Mus musculus Nuclear cap-binding protein subunit 2 (Ncbp2)

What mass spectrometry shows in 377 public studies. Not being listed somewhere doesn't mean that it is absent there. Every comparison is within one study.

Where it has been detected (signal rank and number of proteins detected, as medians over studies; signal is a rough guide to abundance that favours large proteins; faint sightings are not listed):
- induced regulatory T cells | rank 500 of 3800 (1 study)
- N9 microglia | rank 1000 of 6300 (1 study)
- forebrain excitatory neurons | rank 890 of 4700 (1 study)
- NSC-34 cells | rank 1100 of 6300 (1 study)
- small cell lung cancer cells | rank 1100 of 5700 (1 study)
- activated CD4+ T cells | rank 1100 of 4600 (2 studies, 990 to 1300)
- bone marrow pro/pre-B cells | rank 1100 of 4200 (1 study)
- hematopoietic progenitor cells | rank 1400 of 6600 (1 study)
- activated splenocytes | rank 1200 of 5000 (1 study)
- Hoxb8-FL cells | rank 920 of 2600 (1 study)
- posterior presomitic mesoderm | rank 1600 of 7400 (1 study)
- spermatogonia | rank 1400 of 5900 (2 studies, 800 to 2000)
- somites | rank 1600 of 7500 (1 study)
- thymus | rank 1700 of 7800 (3 studies, 1500 to 2900)
- neocortex | rank 1400 of 5100 (1 study)
- pancreatic cancer organoids | rank 1400 of 5100 (1 study)
- anterior presomitic mesoderm | rank 1700 of 7500 (1 study)
- round spermatids | rank 1500 of 6100 (2 studies, 1400 to 1600)
- CD8+ T cells | rank 1600 of 6700 (12 studies, middle half 1300 to 2000)
- cancer-associated fibroblasts | rank 1500 of 5500 (1 study)
- pelvis | rank 1600 of 6100 (1 study)
- forearm bone | rank 1700 of 6400 (1 study)
- kidney medullary cells | rank 1400 of 4200 (1 study)
- rod photoreceptors | rank 690 of 1100 (1 study)
- leukemia stem cells | rank 1700 of 6100 (2 studies, 800 to 2500)
- neuroblastoma tumor | rank 2000 of 8200 (2 studies, 1700 to 2200)
- femur | rank 1700 of 6200 (1 study)
- E0771 cells | rank 1700 of 6000 (1 study)
- spinal cord neural stem cells | rank 1600 of 5400 (1 study)
- Neuro-2a cells | rank 1900 of 6900 (3 studies, 1700 to 2800)
- mammary tumor cells | rank 1200 of 2700 (1 study)
- J774A.1 cells | rank 1800 of 5900 (1 study)
- tail tendon | rank 1100 of 2300 (1 study)
- CD4+ T cells | rank 1900 of 6600 (8 studies, middle half 1500 to 2500)
- Hepa 1-6 cells | rank 1900 of 6100 (2 studies, 1400 to 2400)
- intestinal epithelial cells | rank 2100 of 7300 (1 study)
- immortalized bone marrow-derived macrophages | rank 1700 of 4800 (4 studies, 1200 to 2400)
- pluripotent stem cells | rank 2000 of 7000 (1 study)
- spinal cord stem cell cultures | rank 1700 of 4900 (1 study)
- AML12 cells | rank 1900 of 5800 (2 studies, 1600 to 2200)
- marginal zone B cells | rank 1700 of 4900 (1 study)
- splenic marginal zone B cells | rank 1800 of 4900 (1 study)
- spermatocytes | rank 2100 of 7000 (1 study)
- neural stem cells | rank 1600 of 4000 (3 studies, 990 to 2300)
- liver sinusoidal endothelial cells | rank 2000 of 6500 (1 study)
- cortical astrocytes | rank 2100 of 6500 (1 study)
- C2C12 myotubes | rank 1900 of 5300 (2 studies, 1100 to 2600)
- T cells | rank 2000 of 6100 (3 studies, 1500 to 2600)
- retinal progenitor cells | rank 1800 of 4700 (1 study)
- RAW264.7 cells | rank 1900 of 5100 (4 studies, 1500 to 2600)
- spleen | rank 2100 of 6600 (11 studies, middle half 1900 to 3800)
- blood basophils | rank 1600 of 3700 (1 study)
- kidney glomerulus | rank 2500 of 8800 (1 study)
- primary myoblasts | rank 1900 of 5000 (2 studies, 1800 to 2000)
- naive CD4+ T cells | rank 1700 of 3800 (3 studies, 480 to 1800)
- BMA3.1A7 cells | rank 2000 of 5500 (1 study)
- microglia | rank 2100 of 6300 (7 studies, 1100 to 3400)
- forebrain | rank 2400 of 7600 (1 study)
- retina | rank 1900 of 4800 (7 studies, 500 to 4200)
- muscle | rank 1600 of 3500 (1 study)
- BV-2 cells | rank 2100 of 6100 (4 studies, 1500 to 3300)
- pancreatic cancer cells | rank 2300 of 7100 (1 study)
- embryo | rank 2100 of 5700 (1 study)
- MEF cells | rank 2000 of 5100 (1 study)
- γδT17 cells | rank 2200 of 6100 (1 study)
- hepatoma cells | rank 2600 of 8600 (1 study)
- cortical GFP-negative cells | rank 1800 of 3900 (2 studies, 1500 to 2100)
- cortical neurons (Mus musculus with West Nile virus) | rank 2000 of 4800 (1 study)
- testis | rank 2100 of 5500 (8 studies, middle half 1800 to 2600)
- cerebellum | rank 2300 of 6600 (5 studies, 1700 to 4000)
- Th17 cells | rank 2300 of 6000 (1 study)
- head | rank 2200 of 5800 (1 study)
- intestinal crypts | rank 1900 of 4100 (1 study)
- spleen B cells | rank 2300 of 5900 (2 studies)
- embryonic fibroblasts | rank 2400 of 6400 (18 studies, middle half 1900 to 3400)
- neural retina | rank 2200 of 5300 (1 study)
- cardiac outflow tract | rank 2400 of 6200 (1 study)
- embryonic cerebral cortex | rank 2400 of 6200 (2 studies, 2100 to 2600)
- muscle stem cells | rank 2300 of 5900 (2 studies, 2200 to 2400)
- splenic red pulp macrophages | rank 2400 of 6400 (1 study)
- Hoxb8 progenitor cells | rank 2100 of 4800 (1 study)
- Paneth cells | rank 2100 of 4600 (1 study)
- midbrain | rank 2200 of 5100 (1 study)
- NIH-3T3 cells | rank 2400 of 5800 (4 studies, 1900 to 2500)
- ovary | rank 2600 of 6900 (2 studies, 1900 to 3300)
- pancreatic islets | rank 2900 of 8400 (3 studies, 2400 to 3900)
- NCU10K cells | rank 1900 of 3600 (1 study)
- mIMCD-3 cells | rank 2300 of 5100 (2 studies, 2000 to 2500)
- MutuDC cells | rank 2600 of 6400 (1 study)
- spinal cord macrophages | rank 3000 of 8400 (1 study)
- Ba/F3 cells | rank 2400 of 5300 (2 studies, 2100 to 2600)
- iKras PDAC cells | rank 2300 of 5100 (1 study)
- lymph node T cells | rank 2700 of 7000 (1 study)
- cytotoxic T cells | rank 2700 of 6600 (5 studies, 2600 to 3400)
- T-cell blasts | rank 2100 of 4100 (1 study)
- IMG microglial cells | rank 2900 of 7700 (2 studies, 2800 to 3000)
- blastocyst | rank 2200 of 4400 (3 studies, 1400 to 3700)
- Paneth cells (Mus musculus with Salmonella enterica) | rank 2300 of 4600 (1 study)
- primary neurons | rank 3200 of 9200 (1 study)
- embryonic stem cells | rank 2400 of 5000 (22 studies, middle half 1700 to 2800)
- pancreatic epithelial cells | rank 2500 of 5400 (1 study)
- cultured microglia | rank 2900 of 7000 (1 study)
- gastruloids | rank 2500 of 5000 (1 study)
- calvaria | rank 2400 of 4600 (1 study)
- bone marrow inflammatory monocytes | rank 2800 of 6700 (1 study)
- lung | rank 3000 of 7300 (8 studies, middle half 2400 to 3800)
- immortalized macrophages | rank 2500 of 4900 (1 study)
- activated B cells | rank 3100 of 7800 (2 studies, 2300 to 3900)
- astrocytes | rank 2800 of 6200 (1 study)
- paw skin | rank 3000 of 6900 (2 studies, 2400 to 3500)
- tenocytes | rank 2800 of 6200 (1 study)
- macrophages | rank 2600 of 5500 (2 studies, 2200 to 3100)
- glomerulus | rank 3100 of 7400 (2 studies, 2300 to 3800)
- oocytes | rank 2500 of 4800 (2 studies, 2300 to 2700)
- intestinal organoids | rank 2600 of 5300 (2 studies, 2500 to 2800)
- Th2 cells | rank 3100 of 7200 (2 studies, 3000 to 3100)
- fibroblasts | rank 3200 of 7900 (1 study)
- striatum | rank 3100 of 7200 (4 studies, 2100 to 4400)
- bone marrow-derived macrophages | rank 2900 of 6300 (5 studies, 2600 to 4000)
- Pfa1 cells | rank 2300 of 4100 (1 study)
- morula | rank 2400 of 4300 (2 studies, 1200 to 3600)
- peritoneal macrophages | rank 3000 of 6800 (1 study)
- spleen T cells | rank 2100 of 3300 (1 study)
- lung tumor | rank 2600 of 5000 (2 studies, 1900 to 3400)
- large intestine | rank 3200 of 7300 (1 study)
- cortical neurons | rank 3000 of 6000 (5 studies, 1000 to 4700)
- embryo head | rank 3400 of 7400 (1 study)
- nucleus pulposus | rank 2600 of 4300 (1 study)
- bone marrow | rank 3400 of 7600 (2 studies, 2700 to 4200)
- lung adenocarcinoma cells | rank 2900 of 5500 (1 study)
- Y1 cells | rank 2300 of 3400 (1 study)
- intestine | rank 3500 of 7600 (3 studies, 3000 to 3800)
- bone marrow monocytes | rank 2600 of 4100 (1 study)
- brown adipose tissue | rank 3100 of 6000 (3 studies, 2700 to 4500)
- bone marrow neutrophils | rank 2500 of 3700 (2 studies, 2200 to 2700)
- kidney | rank 3300 of 6600 (9 studies, middle half 2300 to 4100)
- pancreas | rank 3500 of 7400 (2 studies, 2800 to 4200)
- skeletal muscle | rank 3300 of 6500 (3 studies, 2000 to 3700)
- visceral adipose tissue | rank 3300 of 6300 (2 studies, 1700 to 4900)
- GT1-7 cells | rank 2500 of 3700 (1 study)
- C2C12 cells | rank 3200 of 6100 (2 studies, 2600 to 3800)
- podocytes | rank 3600 of 7400 (1 study)
- gastric epithelial cells | rank 2700 of 4400 (1 study)
- kidney tubules | rank 3300 of 6100 (2 studies, 3200 to 3300)
- B16 cells | rank 3200 of 5600 (1 study)
- distal colon | rank 3300 of 6000 (1 study)
- alveolar macrophages | rank 2700 of 4000 (1 study)
- hippocampus | rank 3500 of 6600 (9 studies, middle half 2800 to 4600)
- brain | rank 3500 of 6800 (16 studies, middle half 2300 to 4500)
- ileum | rank 3400 of 6100 (1 study)
- CLU177 cells | rank 2800 of 4100 (1 study)
- LLC cells | rank 3200 of 5500 (1 study)
- colon (Mus musculus with Citrobacter rodentium) | rank 3000 of 4700 (1 study)
- LM3 cells | rank 3300 of 5800 (1 study)
- B cells | rank 3600 of 6800 (2 studies, 2200 to 5000)
- subcutaneous adipose tissue | rank 3500 of 6200 (2 studies, 2200 to 4700)
- preCFU-E bone marrow progenitors | rank 2900 of 4400 (1 study)
- thoracic aorta | rank 3900 of 7900 (1 study)
- lung fibroblasts | rank 3700 of 7100 (1 study)
- heart left ventricle | rank 3200 of 5100 (2 studies, 3100 to 3300)
- preosteoclasts | rank 3400 of 5600 (1 study)
- proximal colon | rank 3500 of 5900 (1 study)
- calvarial osteoblasts | rank 3100 of 4800 (1 study)
- skin fibroblasts | rank 3300 of 5400 (1 study)
- thalamus | rank 4300 of 8800 (1 study)
- peritoneal exudate cells | rank 3100 of 4700 (1 study)
- liver | rank 3500 of 6000 (34 studies, middle half 3100 to 4000)
- AML cells | rank 3400 of 5600 (1 study)
- hypothalamus | rank 3900 of 7100 (2 studies, 3100 to 4700)
- colon | rank 4300 of 8200 (4 studies, 1300 to 5100)
- cerebral cortex | rank 3900 of 6800 (7 studies, 1200 to 5000)
- mast cells | rank 3900 of 6600 (1 study)
- prefrontal cortex | rank 3600 of 5700 (2 studies, 3400 to 3900)
- MH22a cells | rank 3800 of 6300 (1 study)
- epididymal white adipose tissue | rank 3800 of 6200 (3 studies, 2500 to 4000)
- B16-F10 cells | rank 4200 of 7400 (1 study)
- blood myeloid cells | rank 3800 of 6000 (1 study)
- brain endothelial cells | rank 3700 of 5500 (1 study)
- colon epithelium (Mus musculus with Citrobacter rodentium) | rank 3900 of 6300 (1 study)
- CGR8 cells | rank 3800 of 6000 (1 study)
- hippocampal neurons | rank 4300 of 7300 (2 studies, 3800 to 4800)
- diaphragm | rank 4000 of 6100 (1 study)
- hepatocytes | rank 4300 of 7100 (2 studies, 4200 to 4400)
- blood progenitor cells | rank 4600 of 8300 (1 study)
- stomach | rank 4500 of 7700 (3 studies, 3100 to 4900)
- small intestine | rank 4500 of 6900 (1 study)
- dorsal root ganglion | rank 5200 of 8800 (2 studies, 5100 to 5300)
- colon epithelial cells | rank 4900 of 7700 (1 study)
- ML-1 cells | rank 4700 of 7000 (1 study)
- glomeruli | rank 5600 of 9700 (1 study)
- MIN6 cells | rank 5400 of 8300 (1 study)
- gonadal white adipocytes | rank 5100 of 7600 (1 study)

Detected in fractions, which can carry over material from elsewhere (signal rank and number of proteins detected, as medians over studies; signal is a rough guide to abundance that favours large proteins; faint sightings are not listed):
- embryonic stem cells, chromatin | rank 770 of 6100 (2 studies, 520 to 1000)
- neocortex, polysomes | rank 460 of 2000 (1 study)
- liver, nucleus | rank 590 of 2800 (1 study)
- brain, nucleus | rank 630 of 3100 (1 study)
- pachytene/diplotene/diakinesis spermatocytes, chromatin | rank 560 of 2000 (1 study)
- mesothelial cells, cytosol | rank 980 of 4200 (1 study)
- embryonic stem cells, nucleus | rank 1300 of 6700 (1 study)
- pluripotent stem cells, chromatin | rank 1200 of 5600 (1 study)
- bone marrow neutrophils, neutrophil extracellular traps | rank 1100 of 4600 (1 study)
- brain microvessels, microvascular fragments | rank 1700 of 9100 (1 study)
- stem cells, chromatin | rank 1200 of 4300 (1 study)
- mesothelial cells, membranes | rank 1500 of 6000 (1 study)

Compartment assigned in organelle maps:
- nucleus, non-chromatin | E14TG2a cells

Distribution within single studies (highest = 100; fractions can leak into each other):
- microglia 100, BV-2 cells 33, cultured microglia 16
- paw skin 100, sciatic nerve 50, dorsal root ganglion 43, dorsal spinal cord 37

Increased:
- 8-cell embryo vs 4-cell embryo — mouse oocytes and preimplantation embryos — 1.9x (n=3)
- blastocyst vs full-grown oocyte — blastocysts from C57BL/6J female x PWK/PhJ male mice, cultured in vitro from 8-cell embryos vs full-grown oocytes of C57BL/6J female mice — 5.3x (n=2)
- Ant2 knockout vs wild type — CD8 T cells from spleen of mice — quantified only in Ant2 knockout (n=5)
- serum/LIF steady state vs 2iL ground state — mouse E14Tg2a embryonic stem cells — 1.5x (n=3)
- 96 h vs 0 h — mouse embryonic stem cell-derived gastruloids — 1.6x (n=3)
- LPS (6 h) vs untreated — immortalized mouse macrophages (wild type) — 1.5x (n=3)
- LPS (24 h) vs untreated — immortalized mouse macrophages (wild type) — 1.5x (n=3)
- LPS (6 h) vs untreated, in MARCKS knockout cells — immortalized mouse macrophages with CRISPR MARCKS knockout — 1.5x (n=3)
- 30% caloric restriction vs ad libitum feeding, both with vehicle — kidney of adult male C57Bl6 mice — quantified only in restriction + vehicle (n=5)
- IgE and IL-33 vs untreated — cultured primary mouse mast cells — 1.8x (n=4)
- IL-4 and IL-33 vs untreated — cultured primary mouse mast cells — 1.5x (n=4)
- IgE, IL-4 and IL-33 vs untreated — cultured primary mouse mast cells — 1.7x (n=4)
- osmotic stress (sucrose 450 mosm/L, 24 h) vs control medium, both Bpgm knockdown — mouse embryonic fibroblast (MEF) cells — 1.9x (n=5)
- 24 h 2D culture of primary hepatocytes vs whole liver — primary hepatocytes isolated from liver of adult male C57BL/6NTac mice and 2D-cultured vs liver of adult male C57BL/6NTac mice — 2.8x (n=8)
- Pkp2 conditional knockout vs control — right ventricle of mice — 1.9x (n=5)
- round spermatids vs late diplotene spermatocytes — sorted male germ cells from mouse testis — 1.5x (n=3)

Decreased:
- anti-CD40 + IL-4 (40 h) vs naive — B cells purified from lymph nodes of adult C57BL/6 mice — 1.7x (n=3)
- anti-IgM + IL-4 (40 h) vs naive — B cells purified from lymph nodes of adult C57BL/6 mice — 1.5x (n=3)
- Compound 27 Elovl1 inhibitor (7 days) vs vehicle — membrane fraction of bone marrow cells from INR leukemic mice co-cultured with bone marrow endothelial cells — 1.6x (n=3)
- 4 weeks vs 1 week of age — brain of C57BL/6J mice — 1.6x (n=9)
- differentiated enterocyte-like state (Wnt inhibition with IWP-2) vs crypt-like state (Wnt stimulation with CHIR99021) — mini-gut organoids grown from mouse Lgr5+ intestinal stem cells in Matrigel — 1.7x (n=3)
- differentiated (Wnt inhibition, IWP-2) vs crypt-like (Wnt stimulation, CHIR99021) — mini-gut organoids grown in Matrigel from mouse Lgr5+ intestinal stem cells — 1.7x (n=3)
- postnatal day 1 vs embryonic day 15.5, wild type — whole lenses of postnatal day 1 C57BL/6J mice vs whole lenses of embryonic day 15.5 C57BL/6J mice — 1.3x (n=3)
- P0 vs E17 — neocortex lysate of CD-1 mice — 1.6x (n=3)
- E17 vs E15.5 — polysome fraction from neocortex of CD-1 mice — 2.3x (n=3)
- postnatal day 10 vs day 5 — oocytes isolated from mouse ovaries — 1.6x (n=6)
- 14-week-old vs 4-week-old females — sciatic nerve of C57BL/6J mice — 1.5x (n=3)

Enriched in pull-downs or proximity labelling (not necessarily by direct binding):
- anti-Menin pull-down vs control IgG pull-down — cerebral cortex of E18.5 mouse embryos — 12x (n=2)
- 10 µM sterculic acid vs vehicle, no LPS — streptavidin pull-downs of biotin-tetrazine clicked proteins from mouse DC2.4 dendritic cells — 3.3x (n=3)
- 10 µM sterculic acid vs vehicle, both after 100 ng/mL LPS for 24 h — streptavidin pull-downs of biotin-tetrazine clicked proteins from mouse DC2.4 dendritic cells — 3.7x (n=3)
- Advillin-Cre TurboID vs Cre-negative control, both given biotin water — streptavidin pull-downs from L3-L5 dorsal root ganglia of adult mice fed biotin water — quantified only in TurboID neurons (n=8)
- EdU pulse-chase (2 h) vs DMSO control with 2 h chase — streptavidin pull-downs of EdU-labelled DNA-bound proteins from murine polyomavirus-infected C57 mouse embryonic fibroblasts — quantified only in Chase EdU (n=5)
- FLAG-Eif4a2 isoform 1 pull-down vs empty FLAG vector — anti-FLAG pull-downs from Eif4a2-knockout mouse embryonic stem cells — 4.4x (n=3)
- TRF2 ChIP vs IgG ChIP — ChIP pull-downs of crosslinked chromatin from mouse liver — quantified only in TRF2 ChIP (n=4)
- wild-type SFPQ pull-down vs empty vector — co-immunoprecipitations from mouse N2A cells expressing HA-tagged human SFPQ variants or empty vector — 3.6x (n=4)
- altSFPQ pull-down vs empty vector — co-immunoprecipitations from mouse N2A cells expressing HA-tagged human SFPQ variants or empty vector — 4x (n=4)
- NLS-truncated SFPQ pull-down vs empty vector — co-immunoprecipitations from mouse N2A cells expressing HA-tagged human SFPQ variants or empty vector — 3.7x (n=4)
- wild-type SFPQ pull-down vs empty vector, both under oxidative stress — co-immunoprecipitations from mouse N2A cells expressing HA-tagged human SFPQ variants or empty vector — 3.3x (n=4); this study has 2 more such comparisons
- 5' cap ssRNA vs 5' hydroxyl ssRNA — nucleic acid affinity pull-downs from lysates of mouse RAW 264.7 macrophages — quantified only in ssRNA-CAP (n=4)
- 5' cap0 ssRNA vs 5' hydroxyl ssRNA — nucleic acid affinity pull-downs from lysates of mouse RAW 264.7 macrophages — quantified only in ssRNA-CAP0 (n=4)
- 5' cap1 ssRNA vs 5' hydroxyl ssRNA — nucleic acid affinity pull-downs from lysates of mouse RAW 264.7 macrophages — quantified only in ssRNA-CAP1 (n=4)
- 5' cap0 dsRNA vs 5' hydroxyl dsRNA — nucleic acid affinity pull-downs from lysates of mouse RAW 264.7 macrophages — quantified only in dsRNA-CAP0 (n=4)

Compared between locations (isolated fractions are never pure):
- pericentric heterochromatin vs whole nuclei, brain — Mus musculus brain — 69x lower (n=3)
- GFP-positive interneurons vs GFP-negative cells, both sham — Mus musculus — 1.5x higher (n=6)
- outer nuclear layer vs photoreceptor segments, in control mice — Mus musculus — 3.6x higher (n=6)
- TIS vs parental cell lysate — Mus musculus T-cell blasts — 3.2x lower (n=3)
- exosomes vs parental cell lysate — Mus musculus T-cell blasts — 5.8x lower (n=3)

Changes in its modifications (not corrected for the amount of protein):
- S13 phosphorylation (Q9CQ49): insulin (100 nM, 10 min) vs no insulin, in MPQ-treated cells — mouse 3T3-L1 adipocytes differentiated in culture — quantified only in MPQ insulin (n=4)